## Adenylosuccinic acid

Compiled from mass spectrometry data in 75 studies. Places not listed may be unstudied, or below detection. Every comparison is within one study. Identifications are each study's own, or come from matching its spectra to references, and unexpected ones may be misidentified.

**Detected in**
- liver (Mus musculus)	9 studies
- heart (Mus musculus)	7 studies
- lung (Mus musculus)	4 studies
- gastrocnemius muscle (Mus musculus)	4 studies
- brain (Mus musculus)	3 studies
- spleen (Mus musculus)	3 studies
- kidney (Mus musculus)	3 studies
- cultured cells (Escherichia coli)	2 studies
- blood serum (Homo sapiens)	2 studies
- quadriceps muscle (Mus musculus)	2 studies
- brown adipose tissue (Mus musculus)	2 studies
- cerebral cortex (Mus musculus)	2 studies
- bone marrow-derived macrophages (Mus musculus)	2 studies
- right ventricle (Rattus norvegicus)	2 studies
- MDCK cells (Canis lupus familiaris)	1 study
- cultured cells (Cryptococcus neoformans)	1 study
- larva (Danio rerio)	1 study
- head (Drosophila melanogaster)	1 study
- liver (Homo sapiens)	1 study
- HepG2 cells (Homo sapiens)	1 study
- NCI/ADR-RES cells (Homo sapiens)	1 study
- MCF7 cells (Homo sapiens)	1 study
- CAR T cells (Homo sapiens)	1 study
- xenograft tumor (Homo sapiens with Mus musculus)	1 study
- thyroid (Homo sapiens)	1 study
- UOK262 cells (Homo sapiens)	1 study
- left ventricle (Homo sapiens)	1 study
- prostate tumor xenograft (Homo sapiens with Mus musculus)	1 study
- multiple myeloma cells (Homo sapiens)	1 study
- blood plasma (Homo sapiens)	1 study
- lymphoblastoid cells (Homo sapiens)	1 study
- blood (Homo sapiens)	1 study
- clear cell renal cell carcinoma (Homo sapiens)	1 study
- kidney (Homo sapiens)	1 study
- pancreas (Homo sapiens)	1 study
- 143B cells (Homo sapiens with Saccharomyces cerevisiae)	1 study
- cecal contents (Mesocricetus auratus)	1 study
- hindbrain (Mus musculus)	1 study
- blood plasma (Mus musculus)	1 study
- duodenum (Mus musculus)	1 study
- colon (Mus musculus)	1 study
- skeletal muscle (tibialis anterior) (Mus musculus)	1 study
- skeletal muscle (upper arm) (Mus musculus)	1 study
- intestinal epithelial cells (Mus musculus)	1 study
- kidney epithelial cells (Mus musculus)	1 study
- spleen B cells (Mus musculus)	1 study
- tumor-associated myeloid cells (Mus musculus)	1 study
- spleen and lymph node CD8+ T cells (Mus musculus)	1 study
- cultured kidney cells (Mus musculus)	1 study
- placenta (Mus musculus)	1 study
- retina (Mus musculus)	1 study
- colon mucosa (Mus musculus)	1 study
- extraocular muscle (Mus musculus)	1 study
- pancreas (Mus musculus)	1 study
- thymus (Mus musculus)	1 study
- tongue (Mus musculus)	1 study
- CD4+ T cells (Mus musculus)	1 study
- T cells (Mus musculus)	1 study
- skeletal muscle (Mus musculus)	1 study
- liver (Rattus norvegicus)	1 study
- right atrium (Rattus norvegicus)	1 study
- adult female worms (Schistosoma mansoni)	1 study
- tadpole (Xenopus tropicalis)	1 study
- tail (Xenopus tropicalis)	1 study
- whole tadpole (Xenopus tropicalis)	1 study

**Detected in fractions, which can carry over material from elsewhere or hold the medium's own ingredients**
- cardiac fibroblasts, culture medium (Homo sapiens)	1 study
- heart interstitial fluid, interstitial fluid (Mus musculus)	1 study
- kidney interstitial fluid, interstitial fluid (Mus musculus)	1 study
- liver interstitial fluid, interstitial fluid (Mus musculus)	1 study
- reactor water, culture medium (microbial community)	1 study

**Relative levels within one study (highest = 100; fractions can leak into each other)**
- Mus musculus: heart 100, kidney 52, lung 33, liver 10
- Mus musculus: heart interstitial fluid interstitial fluid 100, liver interstitial fluid interstitial fluid 39, lung interstitial fluid interstitial fluid 4, kidney interstitial fluid interstitial fluid 3

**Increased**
- unpaired adult female Schistosoma mansoni worms cultured in vitro; ascorbate vs no ascorbate (24 h): 15× (n=5)
- serum of patients tested for SARS-CoV-2; mild COVID-19 vs SARS-CoV-2 negative: 1.7× (n=17)
- serum of patients tested for SARS-CoV-2; moderate COVID-19 vs SARS-CoV-2 negative: 2.6× (n=15)
- serum of patients tested for SARS-CoV-2; severe COVID-19 vs SARS-CoV-2 negative: 4.8× (n=15)
- Cryptococcus neoformans H99 cells grown in liquid culture; 20 mM phosphate vs low phosphate, both iron-replete, 6 h: 2.1× (n=4)
- heart of adult mice; 10 Gy irradiation vs no irradiation, both saline-infused: 6.7× (n=4)
- heart of adult mice; 11 Gy irradiation vs no irradiation, both saline-infused: 5.5× (n=4)
- heart of adult mice; 9 Gy irradiation vs no irradiation, both iron-infused: 8.4× (n=5)
- heart of adult mice; 10 Gy irradiation vs no irradiation, both iron-infused: 8.9× (n=5)
- heart of male C57BL/6NCrl mice; 24-month-old vs 3-month-old: 2.1× (n=7)
- Fh1 floxed mouse kidney epithelial cells expressing Cas9; Hira guide RNA sg1Hira vs Cas9 only, in Fh1 knockout cells: 1.9× (n=3)
- Fh1 floxed mouse kidney epithelial cells expressing Cas9; Fh1 knockout vs Fh1 floxed, both with Cas9 only: 100× (n=3)
- whole 7-day-old zebrafish larvae; ndufs2-/- vs wild type: 2.7× (n=3)
- liver of mice; acute 1% CCl4 vs olive oil control: 1.5× (n=6)
- human NCI/ADR-RES cancer cells vs human OVCAR-8 ovarian cancer cells; chemoresistant NCI/ADR-RES vs chemosensitive parental OVCAR-8 cells: 20× (n=4)

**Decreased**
- bone marrow-derived macrophages from C57BL/6J mice; IL-4 (20 ng/ml, 16 h) vs untreated, in wild-type: 3.2× (n=4)
- kidney of female C57BL/6NCrl mice; 24-month-old vs 3-month-old: 1.6× (n=7)
- liver of mice; acute 5% CCl4 vs olive oil control: 3× (n=6)
- liver of adult male C57BL/6 mice; daytime feeding vs night feeding, collected at ZT11: 1.9× (n=3)
- liver of adult male C57BL/6 mice; daytime feeding vs night feeding, collected at ZT23: 2.8× (n=3)
- liver of aged mice vs liver of aged C57BL/6 mice; beta-thalassemia model vs wild type: 6× (n=9)
- liver of aged mice vs liver of aged C57BL/6 mice; Berkeley sickle cell model vs wild type: 3.8× (n=8)
- spleen of mice; 9 Gy irradiation vs not irradiated, both saline-infused: 3.8× (n=4)
- spleen of mice; 9 Gy irradiation vs not irradiated, both iron-infused: 9.5× (n=5)
- spleen of male C57BL/6J mice; old vs young mice, both injected with PBS: 6× (n=4)

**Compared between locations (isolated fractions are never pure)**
- Mus musculus; kidney vs heart: 2.7× lower (n=8)
- Mus musculus interstitial fluid; kidney vs heart interstitial fluid: 46× lower (n=8)
- Mus musculus; liver vs heart: 11× lower (n=8)
- Mus musculus interstitial fluid; liver vs heart interstitial fluid: 3.6× lower (n=8)
- Mus musculus; lung vs heart: 3× lower (n=7)
- Mus musculus interstitial fluid; lung vs heart interstitial fluid: 20× lower (n=8)